**Plasma sphingolipids in Beagle dogs before and after three days of high-dose prednisolone**

Adult Beagle dogs received 50 mg of oral prednisolone twice daily for three days. Fasting jugular plasma was taken from the same dogs before the first dose and 12 hours after the last. Prednisolone is a synthetic glucocorticoid, and glucocorticoid excess disturbs lipid and glucose metabolism, as in Cushing's syndrome. Ceramides, hexosylceramides, lactosylceramides, GM3 gangliosides and sphingomyelins were measured by targeted tandem mass spectrometry.

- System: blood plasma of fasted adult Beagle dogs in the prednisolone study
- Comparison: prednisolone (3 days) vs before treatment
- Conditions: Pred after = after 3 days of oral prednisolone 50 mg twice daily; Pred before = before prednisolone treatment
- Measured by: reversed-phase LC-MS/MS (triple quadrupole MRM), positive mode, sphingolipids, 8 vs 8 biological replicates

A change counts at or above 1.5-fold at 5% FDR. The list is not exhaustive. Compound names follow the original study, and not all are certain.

Of 62 compounds compared, 12 were higher and none lower in “Pred after” than in “Pred before”.

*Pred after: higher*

| Name | Factor | Consistent replicates |
| --- | --- | --- |
| Cer 18:2;O2/18:0 | 2.7-fold | 8/8 |
| GlcCer 18:1;O2/23:0 | 2.2-fold | 8/8 |
| GlcCer 18:1;O2/18:0 | 2.1-fold | 8/8 |
| GlcCer 18:1;O2/24:1 | 2.1-fold | 8/8 |
| HexCer 18:1;O2/16:0 | 2-fold | 8/8 |
| GlcCer 18:1;O2/22:0 | 1.9-fold | 8/8 |
| GlcCer 18:1;O2/20:0 | 1.9-fold | 8/8 |
| GlcCer 18:1;O2/24:0 | 1.8-fold | 8/8 |
| Cer 18:2;O2/24:1 | 1.8-fold | 8/8 |
| GlcCer 18:1;O2/25:0 | 1.8-fold | 8/8 |
| GlcCer 18:2;O2/16:0 | 1.8-fold | 8/8 |
| GlcCer 18:1;O2/16:1 | 1.7-fold | 8/8 |

Nearly all of the rises are in glucosylceramides, spread over acyl chains from C16 to C25, together with two ceramides built on the sphingadienine (d18:2) base. Glucosyl- and galactosylceramide have the same mass, so the sugar assignment depends on chromatography.